KIF18B Kinesin-like protein KIF18B, Homo sapiens

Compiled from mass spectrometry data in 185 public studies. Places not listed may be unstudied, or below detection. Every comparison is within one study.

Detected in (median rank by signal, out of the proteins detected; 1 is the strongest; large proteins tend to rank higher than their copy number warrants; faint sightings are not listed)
- lung endothelial cells	#1700 of 8500 (1 study)
- blood outgrowth endothelial cells	#1700 of 8300 (1 study)
- kidney endothelial cells	#1800 of 8500 (1 study)
- aortic endothelial cells	#1900 of 8600 (1 study)
- liver endothelial cells	#2000 of 8400 (1 study)
- brain endothelial cells	#2300 of 8500 (1 study)
- cardiac endothelial cells	#2500 of 8400 (1 study)
- D283 Med cells	#2800 of 9600 (1 study)
- EGI-1 cells	#2300 of 5800 (1 study)
- RC-K8 cells	#2800 of 7800 (1 study)
- SEM cells	#2900 of 8100 (1 study)
- 1321N1 cells	#3300 of 11000 (1 study)
- Flp-In T-REx 293 cells	#3000 of 8300 (1 study)
- fibroblasts	#3000 of 7600 (1 study)
- KM12 cells	#2900 of 6700 (1 study)
- OCI-Ly1 cells	#3300 of 7900 (1 study)
- CD4+ T cells	#3300 of 7700 (1 study)
- MOLT-4 cells	#2800 of 5600 (2 studies, 2700 to 2900)
- SK-N-BE(2) cells (Homo sapiens with Human alphaherpesvirus 3)	#3000 of 5600 (1 study)
- JJN-3 cells	#3700 of 8400 (1 study)
- T-REx-293 cells	#3400 of 7100 (2 studies, 2000 to 4900)
- SUM159PT cells	#3500 of 7200 (1 study)
- SNU-C5 cells (Homo sapiens with Escherichia coli)	#4000 of 9100 (1 study)
- SNU-C5 cells	#3800 of 8000 (1 study)
- HLE-B3 cells	#2900 of 4600 (1 study)
- NCI-H660 cells	#4200 of 9500 (1 study)
- U2OS cells	#3900 of 7800 (4 studies, 3300 to 6600)
- HEK293 Flp-In cells	#4000 of 8400 (1 study)
- QBI-293 cells	#3700 of 7000 (1 study)
- NALM-6 cells	#4000 of 8100 (1 study)
- cancer cell lines	#3800 of 7300 (1 study)
- HaCaT cells (Homo sapiens with Human alphaherpesvirus 1)	#3700 of 6600 (1 study)
- THP-1 cells	#3700 of 6400 (3 studies, 2600 to 4300)
- CD8+ CAR-T cells	#3700 of 6400 (1 study)
- Jurkat cells	#4100 of 7700 (5 studies, 2900 to 5800)
- MD55A3 cells	#4100 of 7700 (1 study)
- RKO cells	#3900 of 7000 (3 studies, 2700 to 5100)
- MIA PaCa-2 cells	#3700 of 6100 (3 studies, 3600 to 5600)
- glioma stem cells	#4000 of 7000 (1 study)
- BT-20 cells	#4300 of 8100 (1 study)
- HEK293 cells	#4200 of 7700 (15 studies, middle half 3900 to 4800)
- GP2d cells	#4000 of 6700 (1 study)
- SK-N-BE(2) cells	#3700 of 5600 (1 study)
- HCT116 cells	#4500 of 8300 (7 studies, 3900 to 5400)
- embryonic stem cells	#4200 of 6900 (3 studies, 3400 to 5300)
- MM.1S cells	#4400 of 7600 (2 studies, 4300 to 4600)
- HaCaT cells	#4400 of 7500 (2 studies, 3400 to 5300)
- SW480 cells	#4200 of 6900 (1 study)
- VL-17A cells	#4000 of 6100 (1 study)
- mesenchymal stem cells	#4200 of 6800 (1 study)
- U937 cells	#4400 of 7300 (1 study)
- BE(2)-C cells	#4400 of 7400 (1 study)
- Huh7 cells	#5100 of 9800 (3 studies, 5100 to 5400)
- A375 cells	#4900 of 9000 (1 study)
- HEK293T cells	#4500 of 7600 (11 studies, middle half 2700 to 5100)
- MEL202 R625G-DEG cells	#4700 of 7900 (1 study)
- lymphoma cell lines	#5100 of 9100 (1 study)
- MFM223 and MDA-MB-231 cells	#4500 of 6900 (1 study)
- glioblastoma cells	#4600 of 7200 (1 study)
- SaOS-2 cells	#4500 of 7000 (1 study)
- NCI-H929 cells	#5000 of 8500 (1 study)
- DLD-1 cells	#5300 of 9300 (2 studies, 3800 to 6700)
- A549 cells (Homo sapiens with Influenza A virus)	#5100 of 8600 (1 study)
- PC-3 cells	#5000 of 8300 (2 studies, 4900 to 5000)
- SK-MEL-28 cells	#5700 of 11000 (1 study)
- KBM-7 cells	#4800 of 7500 (1 study)
- K562 cells	#4900 of 7700 (5 studies, 3300 to 5300)
- LS180 cells	#5800 of 11000 (1 study)
- HMC3 cells	#5100 of 8200 (1 study)
- HAP1 cells	#4800 of 7200 (4 studies, 2900 to 4900)
- Merkel cell carcinoma xenograft tumor (Homo sapiens with Mus musculus)	#5900 of 11000 (1 study)
- LP-1 cells	#5200 of 8100 (1 study)
- A549 cells	#5400 of 8700 (2 studies, 4100 to 6600)
- induced pluripotent stem cells	#5100 of 7800 (7 studies, 3300 to 6600)
- Huh7 cells (Homo sapiens with Severe acute respiratory syndrome coronavirus 2)	#5100 of 7600 (1 study)
- HT-29 cells	#5300 of 8300 (2 studies, 4200 to 6500)
- MDA-MB-468 cells	#6200 of 11000 (1 study)
- embryoid bodies	#5900 of 9500 (1 study)
- MAST109 cells	#5600 of 8700 (1 study)
- SH-SY5Y cells	#5800 of 9400 (3 studies, 5700 to 6000)
- prostate cancer cells	#6000 of 9600 (1 study)
- MCF7 cells	#5500 of 8200 (2 studies, 5200 to 5800)
- 293T cells	#5300 of 7600 (1 study)
- OPM-2 cells	#5500 of 8100 (1 study)
- iPSC-derived cardiomyocytes	#7400 of 11000 (1 study)

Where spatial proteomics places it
- nucleus	U2OS cells, HEK293 cells
- nucleus, including speckles	MCF7 cells, NCI-H322 cells
- nucleus/chromatin	U2OS cells

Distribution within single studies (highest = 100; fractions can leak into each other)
- SUM149PT cells 100, HCC1143 cells 71, BT-20 cells 67, CAL-51 cells 65, down to HCC1419 cells 29
- HCC1599 cells 100, MDA-MB-453 cells 72, BT-549 cells 65, MDA-MB-231 cells 64, down to SUM185PE cells 39
- induced pluripotent stem cells 100
- fractions of neural stem cells: nucleus 100, whole 25, cytosol 9

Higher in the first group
- shRPL3 with RPL3L expression vs parental RPL3-expressing cells, both with doxycycline for 8 days — human AC16 cardiomyocyte cell line cells — 1.6× (n=3)
- polychromatophilic stage vs late basophilic stage — FACS-sorted erythroid cells from in vitro differentiation of human CD34+ hematopoietic stem and progenitor cells — 2.2× (n=4)
- hypoxia (1% O2, 1 week) vs normoxia (21% O2) — human HEK293 wild-type cells — 2.2× (n=3)
- chronic heat stress 39 °C for 1 day vs 37 °C, wild type — human HEK293T cells — 2.4× (n=3)
- chronic heat stress 39 °C for 1 day vs 37 °C, Hsp90α knockout — human HEK293T cells — 1.9× (n=3)
- chronic heat stress 39 °C for 4 days vs 37 °C, Hsp90α knockout — human HEK293T cells — 1.7× (n=3)
- NDUFS2 knockout vs wild type — human HEK293T cells — 1.5× (n=3)
- MG132 vs DMSO in complete medium — human HEK293T cells — 1.6× (n=4)
- MLN4924 vs DMSO in complete medium — human HEK293T cells — 1.5× (n=4)
- NCGC-6782 (1 µM, 24 h) vs DMSO — human HT-1080 cells — 1.8× (n=4)
- 6 h (S phase) vs 0 h after release from palbociclib arrest — human hTERT-RPE-1 cells synchronised with palbociclib — 1.8× (n=2)
- 10 h (G2) vs 0 h after release from palbociclib arrest — human hTERT-RPE-1 cells synchronised with palbociclib — 2.6× (n=2)
- 15 h (M/early G1) vs 0 h after release from palbociclib arrest — human hTERT-RPE-1 cells synchronised with palbociclib — 2.7× (n=2)
- 8 uM Bortezomib (4 h) vs untreated, senescent cells — human IMR90 lung fibroblasts — 1.6× (n=4)
- day 7 of neuronal differentiation vs undifferentiated iPSCs — human KOLF2.1J iPSCs differentiated into neurons in culture — 3.5× (n=5)
- day 10 of neuronal differentiation vs undifferentiated iPSCs — human KOLF2.1J iPSCs differentiated into neurons in culture — 6× (n=5)
- day 14 of neuronal differentiation vs undifferentiated iPSCs — human KOLF2.1J iPSCs differentiated into neurons in culture — 5.3× (n=5)
- day 21 of neuronal differentiation vs undifferentiated iPSCs — human KOLF2.1J iPSCs differentiated into neurons in culture — 7.6× (n=5)
- day 28 of neuronal differentiation vs undifferentiated iPSCs — human KOLF2.1J iPSCs differentiated into neurons in culture — 5.4× (n=5)
- activation for 6 h vs unstimulated — human Jurkat T cells — 1.6× (n=3)
- squamous cell carcinoma vs adenocarcinoma — early-stage non-small cell lung cancer tumours — 1.6× (n=32)
- large cell carcinoma vs adenocarcinoma — early-stage non-small cell lung cancer tumours — 1.7× (n=22)
- large cell neuroendocrine carcinoma vs adenocarcinoma — early-stage non-small cell lung cancer tumours — 3.3× (n=10)
- talazoparib (50 nM, 48 h) vs DMSO — human MEL202 uveal melanoma cells with SF3B1 R625G mutation — 1.8× (n=3)
- PC3 prostate cancer cells vs benign RWPE-1 cells, both in MEM — human PC3 prostate cancer cells vs human RWPE-1 benign prostate epithelial cells — 1.6× (n=3)
- CTCF degradation by IAA (24 h) vs untreated — human SEM B-cell acute lymphoblastic leukemia cells carrying an auxin-inducible degron on CTCF — 1.4× (n=3)
- CTCF degradation by IAA (48 h) vs untreated — human SEM B-cell acute lymphoblastic leukemia cells carrying an auxin-inducible degron on CTCF — 1.3× (n=3)
- VZV infection (48 h) vs uninfected — human SK-N-BE2 neuroblastoma cells — 1.8× (n=12)
- VZV infection (22 h) vs uninfected — human SK-N-BE2 neuroblastoma cells — 1.9× (n=4)
- VZV infection (30 h) vs uninfected — human SK-N-BE2 neuroblastoma cells — 3× (n=4)
- DON vs untreated — human U1 promonocytic cells latently infected with HIV-1 — 1.7× (n=3)
- DON plus prostratin vs untreated — human U1 promonocytic cells latently infected with HIV-1 — 1.6× (n=3)
- temozolomide for 3 days vs untreated — human U251 glioblastoma cells under continuous temozolomide treatment — 1.7× (n=5)
- temozolomide for 6 days vs untreated — human U251 glioblastoma cells under continuous temozolomide treatment — 1.8× (n=5)
- DON vs untreated — human U937 promonocytic cells — 2× (n=3)
- DON plus prostratin vs untreated — human U937 promonocytic cells — 1.7× (n=3)

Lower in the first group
- 6 Gy irradiation (48 h) vs untreated, in PBRM1 knockout cells — human 1BR3-hTERT immortalized fibroblasts — 8.1× (n=2)
- vemurafenib (24 h) vs untreated — human A375 melanoma cells — quantified only in untreated (n=3)
- gefitinib (48 h) vs untreated, both with control siRNA — human A431 epidermoid carcinoma cells — 1.5× (n=3)
- 14 days of differentiation (PBS) vs undifferentiated — human neural stem cells differentiated in culture for 14 days vs human neural stem cells in culture — quantified only in undifferentiated (n=3)
- menadione vs untreated — human DU145 prostate cancer cells — 1.8× (n=4)
- embryoid body differentiation vs undifferentiated stem cells — embryoid bodies differentiated from human HS980 embryonic stem cells vs human HS980 embryonic stem cells — 1.5× (n=3)
- orthochromatic stage vs polychromatophilic stage — FACS-sorted erythroid cells from in vitro differentiation of human CD34+ hematopoietic stem and progenitor cells — 2.8× (n=4)
- 5 µM FRB44 vs untreated — patient-derived GNS166 glioma stem cells cultured as adherent neural stem cell cultures — 1.8× (n=4)
- 5 µM FRB56 vs untreated — patient-derived GNS166 glioma stem cells cultured as adherent neural stem cell cultures — 3.1× (n=4)
- gefitinib-resistant HCC827/GR vs parental HCC827 — human HCC827 lung adenocarcinoma cells — quantified only in HCC827 parental (n=3)
- BI03058451 (1 µM, 24 h) vs DMSO — human HEK293 cells — 1.4× (n=3)
- cysteine-free medium vs complete medium (24 h) — human HEK293T cells — 1.6× (n=4)
- acetaminophen vs DMSO vehicle — human HepG2 hepatoma cells — 1.5× (n=3)
- MVA infection with cytosine arabinoside (18 h) vs mock-infected — human HFFF-TERT telomerase-immortalised foreskin fibroblasts — 2.6× (n=2)
- PHD2 and GSTP1 double knockout vs control — human HT29 colorectal cancer cells — 2.3× (n=3)
- replicative senescent vs proliferative — NP-40-insoluble fraction of human IMR90 lung fibroblasts — quantified only in Proliferative (n=4)
- replicative senescent vs proliferative, both ATP-supplemented — NP-40-soluble fraction of human IMR90 lung fibroblasts — quantified only in Proliferative ATP (n=4)
- replicative senescent vs proliferative — total lysate of human IMR90 lung fibroblasts — quantified only in Proliferative (n=4)
- Inflachromene (5 days) vs untreated — proliferative early-passage human IMR90 lung fibroblasts — quantified only in untreated (n=3)
- DMAG-17 (3 days) vs untreated — proliferative early-passage human IMR90 lung fibroblasts — 7.2× (n=3)
- serum starvation (0.01% FBS, 1 day) vs complete medium — proliferative early-passage human IMR90 lung fibroblasts — quantified only in untreated (n=3)
- replicative senescence vs proliferative — human IMR90 lung fibroblasts — 1.8× (n=4)
- replicative senescence vs proliferative, both treated with 8 uM Bortezomib for 4 h — human IMR90 lung fibroblasts — 1.6× (n=4)
- induced hepatocytes vs iPSCs, both control — induced hepatocytes differentiated from human iPSCs in culture vs human induced pluripotent stem cells — quantified only in iPSC control (n=5)
- day 7 of neuronal induction vs undifferentiated iPSCs — human iPSC-derived cells carrying doxycycline-inducible NGN2, cultured feeder-free — quantified only in iPSC (n=3)
- day 14 of neuronal induction vs undifferentiated iPSCs — human iPSC-derived cells carrying doxycycline-inducible NGN2, cultured feeder-free — quantified only in iPSC (n=3)
- day 60 vs day 5 of maturation, cTnC D65A mutant — human iPSC-derived cardiomyocytes — quantified only in D65A day 5 (n=3)
- iPSC-derived endothelial cells (day 21) vs undifferentiated iPSCs — human iPSC-derived endothelial cells vs human induced pluripotent stem cells — quantified only in iPSC (n=3)
- day 17 of differentiation vs day 0 — human induced pluripotent stem cells differentiated into keratinocytes in culture — 3.8× (n=5)
- day 1 vs day 0 of doxycycline-induced NGN3 differentiation — human NGN3-inducible iPSC-derived neurons (NGN3m line) differentiated in culture — 1.5× (n=3)
- day 3 vs day 0 of doxycycline-induced NGN3 differentiation — human NGN3-inducible iPSC-derived neurons (NGN3m line) differentiated in culture — 1.9× (n=3)
- day 5 vs day 0 of doxycycline-induced NGN3 differentiation — human NGN3-inducible iPSC-derived neurons (NGN3m line) differentiated in culture — quantified only in Day 0 (n=3)
- day 11 of differentiation vs day 0 iPSCs — human Ff-I01 iPSCs differentiated into hepatocyte-like cells in 2D culture — 1.9× (n=3)
- day 13 of differentiation vs day 0 iPSCs — human Ff-I01 iPSCs differentiated into hepatocyte-like cells in 2D culture — 2.9× (n=3)
- day 21 of differentiation vs day 0 iPSCs — human Ff-I01 iPSCs differentiated into hepatocyte-like cells in 2D culture — 3.6× (n=3)
- chronic BRAF-inhibitor resistant vs parental, both DMSO-treated — human K029A melanoma cells — 1.4× (n=3)
- CDS2 knockout vs control sgRNA — human K562 leukemia cells — 1.6× (n=4)
- compound T (48 h) vs DMSO — human LNCaP cells — quantified only in LNCaP DMSO (n=3)
- STARD7 shRNA knockdown vs control shRNA — human MCF7 breast cancer cells — quantified only in control (n=3)
- PLXNB2 siRNA knockdown vs control siRNA, both as clusters — human MDA-MB-231 breast cancer cells — 1.5× (n=3)
- CD44 siRNA knockdown vs control — human MDA-MB-231 breast cancer cells — 1.6× (n=3)
- palbociclib (7 days) vs DMSO, in serum-containing medium — human MDA-MB-231 breast cancer cells — 2.3× (n=2)
- palbociclib (7 days) vs DMSO, serum-free medium for the last 24 h — human MDA-MB-231 breast cancer cells — 1.8× (n=3)
- doxycycline-induced EWSR1-FLI1 knockdown vs untreated — human MHH-ES-1 Ewing sarcoma cells with doxycycline-inducible EWSR1-FLI1 shRNA — 2× (n=3)
- palbociclib (24 h) vs DMSO — human MM.1S multiple myeloma cells — 1.9× (n=2)
- YKL-06-102 (24 h) vs DMSO — human MM.1S multiple myeloma cells — 1.9× (n=2)
- dexamethasone plus spironolactone 10 µM vs solvent control — human MM1.S multiple myeloma cells — 1.9× (n=4)
- E14 (1 µM, 18 h) vs DMSO — human MM.1S multiple myeloma cells — 2.9× (n=4)
- ALKAL2 with lorlatinib vs ALKAL2 alone, 24 h — human NB1 neuroblastoma cells — 2.3× (n=2)
- IFN-γ (48 h) vs no IFN-γ, both with negative control siRNA — human NCI-H1944 lung adenocarcinoma cells — 1.4× (n=3)
- IFN-γ (24 h) vs no IFN-γ, both with PTP4A1 siRNA — human NCI-H1944 lung adenocarcinoma cells — 1.3× (n=3)
- IFN-γ (48 h) vs no IFN-γ, both with PTP4A1 siRNA — human NCI-H1944 lung adenocarcinoma cells — 2.1× (n=3)
- doxycycline-induced CDS2 knockout vs DMSO vehicle — human OMM2.5 uveal melanoma cells expressing Cas9 with a doxycycline-inducible CDS2 sgRNA — 3× (n=3)
- RMC-7977 (24 h) vs DMSO — human PANC-1 pancreatic cancer cells — 2.2× (n=3)
- RMC-7977 (168 h) vs DMSO — human PANC-1 pancreatic cancer cells — 1.8× (n=3)
- 5 uM brequinar (24 h) vs DMSO — human PaTu-8988T pancreatic cancer cells — 1.9× (n=3)
- compound T (48 h) vs DMSO — human PC3 cells — quantified only in PC3 DMSO (n=3)
- differentiation for 10 days vs undifferentiated, wild type — human SH-SY5Y neuroblastoma cells — quantified only in WT undifferentiated (n=3)
- 8 days vs 0 min of differentiation — human pluripotent stem cells differentiating into cerebral organoids — 1.6× (n=4)
- hypoxia vs normoxia, both at pH 6.4 — human SW1222 colorectal cancer cells — 4.6× (n=3)
- acidic pH 6.4 vs pH 7.4, both in hypoxia — human SW1222 colorectal cancer cells — 3.8× (n=3)
- 40 nM bis-HTE-dd-cGAMP for 18 h vs untreated — human THP-1 monocytic cells — 1.7× (n=4)
- H2O2 (60 min) vs untreated — chromatin fraction of human U2OS cells — 1.5× (n=4)
- 100 mM ethanol for 48 h vs untreated — human VL-17A cells (HepG2 derivative overexpressing alcohol dehydrogenase and CYP2E1) — 1.9× (n=5)

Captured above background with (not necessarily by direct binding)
- ADAR1 p110 wild-type bait vs GFP control bait, no interferon — tagged-bait pull-downs from human Flp-In T-REx 293 cells — quantified only in p110 WT untreated (n=3)
- ADAR1 p110 wild-type bait vs GFP control bait, interferon treated — tagged-bait pull-downs from human Flp-In T-REx 293 cells — quantified only in p110 WT IFN (n=3)
- ADAR1 p150 wild-type bait vs GFP control bait, interferon treated — tagged-bait pull-downs from human Flp-In T-REx 293 cells — quantified only in p150 WT IFN (n=3)
- FLAG-SCRIB pull-down vs control pull-down — anti-FLAG pull-downs from human HEK293T cells — quantified only in SCRIB bait (n=9)
- FLAG-Nup50 (aa 1-120) pull-down vs empty vector — anti-FLAG pull-downs from human HEK293T cells — quantified only in FLAG-Nup50 1-120 (n=3)
- EZH2 ProtA-TurboID vs IgG control, after DMSO — human NCI-H69 small cell lung cancer cells — 5.1× (n=3)
- H3K9me3-targeted ProtA-Turbo vs IgG-targeted control — streptavidin pull-downs after antibody-targeted ProtA-Turbo biotinylation in human U937 cells — 2.5× (n=3)

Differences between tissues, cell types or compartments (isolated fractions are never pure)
- blood outgrowth endothelial cells vs umbilical vein endothelial cells, both untreated — Homo sapiens — 1.6× higher (n=3)
- immortalized HCMEC/D3 cells vs primary HBMVEC — Homo sapiens — 6.8× higher (n=3)
- nuclear fraction vs cytoplasmic fraction — Homo sapiens HEK293F cells — quantified only in nucleus input (n=4)
- HUVECs vs iPSCs — Homo sapiens — quantified only in iPSC (n=3)
- nucleus vs whole cell input — human neural stem cells — 3.7× higher (n=4)
- nucleus vs cytosol — human neural stem cells — 9.9× higher (n=4)

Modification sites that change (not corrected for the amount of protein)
- K696 acetylation (Q86Y91): HDAC3 knockout with catalytically inactive HDAC3 vs wild type — human HAP1 cells — 1.4× higher (n=3)
- S404 phosphorylation (Q86Y91): RICTOR shRNA vs scrambled shRNA, both not irradiated — human ACHN kidney cancer cells with RICTOR shRNA vs human ACHN kidney cancer cells with scrambled shRNA — 2.1× higher (n=4)
- S404 phosphorylation (Q86Y91): activation for 15 min vs unstimulated — human Jurkat T cells — 2.1× higher (n=3)
- S404 phosphorylation (Q86Y91): activation for 6 h vs unstimulated — human Jurkat T cells — 2× higher (n=3)
- S404 phosphorylation (Q86Y91): activation for 18 h vs unstimulated — human Jurkat T cells — 1.6× higher (n=3)
- S404 phosphorylation (Q86Y91): vvDD-IL2 vaccinia virus infection vs mock — human PANC-1 pancreatic carcinoma cells — 1.4× lower (n=4)
- S404 phosphorylation (Q86Y91): 8 days vs 0 min of differentiation — human pluripotent stem cells differentiating into cerebral organoids — 1.4× lower (n=4)
- S404 phosphorylation (Q86Y91): MRTX1257 (72 h) vs DMSO — human SW837 colorectal cancer cells — 1.3× lower (n=4)
- S601 phosphorylation (Q86Y91): additional 10% serum (10 min) vs untreated — human SU-DHL-4 cells — 2.9× higher (n=4)
- S633 phosphorylation (Q86Y91): 30 min anti-IgM stimulation vs unstimulated, both with DMSO solvent — human BL-2 Burkitt lymphoma cells — 2.5× higher (n=2)
- S633 phosphorylation (Q86Y91): 10% serum (10 min) vs untreated — human BT-474 cells — 130× higher (n=4)
- S633 phosphorylation (Q86Y91): 10% serum (10 min) vs untreated — human DLD-1 cells — 81× higher (n=4)
- S633 phosphorylation (Q86Y91): 10% serum (10 min) vs untreated — human HaCaT cells — 280× higher (n=4)
- S633 phosphorylation (Q86Y91): 10% serum (10 min) vs untreated — human ML-1 cells — 6.3× higher (n=4)
- S633 phosphorylation (Q86Y91): copanlisib plus subasumstat (24 h) vs vehicle control (24 h) — human pancreatic ductal adenocarcinoma cells — 2× lower (n=3)
- S633 phosphorylation (Q86Y91): additional 10% serum (10 min) vs untreated — human SU-DHL-4 cells — 2.8× higher (n=4)
- S633 phosphorylation (Q86Y91): trametinib (1 µM, 2 h) vs DMSO — human WM239a melanoma cells stably expressing BRAF V600E — 4.8× lower (n=4)
- S639 phosphorylation (Q86Y91): HBSS starvation (1 h) vs fed DMEM — human A549 cells — 2.2× lower (n=6)
- S639 phosphorylation (Q86Y91): 30 min anti-IgM stimulation vs unstimulated, both with DMSO solvent — human BL-2 Burkitt lymphoma cells — 2.3× lower (n=2)
- S639 phosphorylation (Q86Y91): 10% serum (10 min) vs untreated — human BT-474 cells — 1.8× lower (n=4)
- S639 phosphorylation (Q86Y91): 10% serum (10 min) vs untreated — human DLD-1 cells — 2.1× lower (n=4)
- S639 phosphorylation (Q86Y91): 10% serum (10 min) vs untreated — human HaCaT cells — 12× lower (n=4)
- S639 phosphorylation (Q86Y91): 10% serum (10 min) vs untreated — human MIA PaCa-2 cells — 4× lower (n=4)
- S662 phosphorylation (Q86Y91): RICTOR shRNA vs scrambled shRNA, both not irradiated — human ACHN kidney cancer cells with RICTOR shRNA vs human ACHN kidney cancer cells with scrambled shRNA — 3.9× higher (n=4)
- S662 phosphorylation (Q86Y91): 30 min anti-IgM stimulation vs unstimulated, both with DMSO solvent — human BL-2 Burkitt lymphoma cells — 1.5× higher (n=2)
- S662 phosphorylation (Q86Y91): 10% serum (10 min) vs untreated — human BT-474 cells — 4.4× higher (n=4)
- S662 phosphorylation (Q86Y91): 10% serum (10 min) vs untreated — human HaCaT cells — 16× higher (n=4)
- S662 phosphorylation (Q86Y91): glucagon vs vehicle — human hepatocellular carcinoma cells, phosphopeptide-enriched — 28× higher (n=4)
- S662 phosphorylation (Q86Y91): activation for 15 min vs unstimulated — human Jurkat T cells — 2.9× higher (n=3)
- S662 phosphorylation (Q86Y91): activation for 6 h vs unstimulated — human Jurkat T cells — 3.4× higher (n=3)
- S662 phosphorylation (Q86Y91): activation for 18 h vs unstimulated — human Jurkat T cells — 3× higher (n=3)
- S662 phosphorylation (Q86Y91): 10% serum (10 min) vs untreated — human MIA PaCa-2 cells — 2.4× higher (n=4)
- S662 phosphorylation (Q86Y91): 10% serum (10 min) vs untreated — human ML-1 cells — 2.3× higher (n=4)
- S662 phosphorylation (Q86Y91): copanlisib (24 h) vs vehicle control (24 h) — human pancreatic ductal adenocarcinoma cells — 2.2× lower (n=3)
- S662 phosphorylation (Q86Y91): copanlisib plus subasumstat (24 h) vs vehicle control (24 h) — human pancreatic ductal adenocarcinoma cells — 2.2× lower (n=3)
- S662 phosphorylation (Q86Y91): DYRK1A(WT)-SFB overexpression vs parental — human RPE-1 retinal pigment epithelial cells — 2.4× lower (n=4)
- S662 phosphorylation (Q86Y91): kinase-dead DYRK1A(K188R)-SFB vs wild-type DYRK1A-SFB overexpression — human RPE-1 retinal pigment epithelial cells — 3.3× higher (n=4)
- S662 phosphorylation (Q86Y91): SCF (8 min) vs untreated — human skin-derived mast cells cultured from skin — 2.9× higher (n=3)
- S662 phosphorylation (Q86Y91): SCF (30 min) vs untreated — human skin-derived mast cells cultured from skin — 2.3× higher (n=3)
- S662 phosphorylation (Q86Y91): SCF (8 min) vs untreated — human skin-derived mast cells cultured from foreskin tissue — 2.9× higher (n=3)
- S662 phosphorylation (Q86Y91): SCF (30 min) vs untreated — human skin-derived mast cells cultured from foreskin tissue — 2.3× higher (n=3)
- S681 phosphorylation (Q86Y91): DYRK1A(WT)-SFB overexpression vs parental — human RPE-1 retinal pigment epithelial cells — 4× lower (n=4)
- S681 phosphorylation (Q86Y91): kinase-dead DYRK1A(K188R)-SFB vs wild-type DYRK1A-SFB overexpression — human RPE-1 retinal pigment epithelial cells — 3.5× higher (n=4)
- S682 phosphorylation (Q86Y91): MRTX1257 (24 h) vs DMSO — human NCI-H358 lung cancer cells — 1.8× lower (n=4)
- S682 phosphorylation (Q86Y91): MRTX1257 (24 h) vs DMSO — human MIA PaCa-2 pancreatic cancer cells — 2.5× lower (n=4)
- S682 phosphorylation (Q86Y91): cisplatin for 24 h vs untreated, V5 control cells — human OVCAR5 ovarian cancer cells — 5.6× lower (n=4)
- S682 phosphorylation (Q86Y91): DYRK1B-SFB overexpression (doxycycline, 36 h) vs DYRK1B control line — human RPE1 epithelial cells — 1.4× lower (n=2)
- S682 phosphorylation (Q86Y91): 4 days vs 0 min of differentiation — human pluripotent stem cells differentiating into cerebral organoids — 1.8× lower (n=4)
- S682 phosphorylation (Q86Y91): 8 days vs 0 min of differentiation — human pluripotent stem cells differentiating into cerebral organoids — 1.8× lower (n=4)
- S682 and/or S686 phosphorylation (Q86Y91): USP7 inhibitor (2 h) vs untreated — human retinal pigment epithelial cells — 1.4× higher (n=3)
- S682 and/or S686 phosphorylation (Q86Y91): USP7 inhibitor (4 h) vs untreated — human retinal pigment epithelial cells — 2.1× higher (n=2)
- S686 phosphorylation (Q86Y91): copanlisib (24 h) vs vehicle control (24 h) — human pancreatic ductal adenocarcinoma cells — 3.7× lower (n=3)
- S686 phosphorylation (Q86Y91): copanlisib plus subasumstat (24 h) vs vehicle control (24 h) — human pancreatic ductal adenocarcinoma cells — 3.5× lower (n=3)
- T606 phosphorylation (Q86Y91): 10% serum (10 min) vs untreated — human DLD-1 cells — 3.5× higher (n=4)
- T666 phosphorylation (Q86Y91): DYRK1A(WT)-SFB overexpression vs parental — human RPE-1 retinal pigment epithelial cells — 15× lower (n=4)
- T666 phosphorylation (Q86Y91): kinase-dead DYRK1A(K188R)-SFB vs wild-type DYRK1A-SFB overexpression — human RPE-1 retinal pigment epithelial cells — 18× higher (n=4)
- T674 phosphorylation (Q86Y91): 30 min anti-IgM stimulation vs unstimulated, both with DMSO solvent — human BL-2 Burkitt lymphoma cells — 1.6× lower (n=2)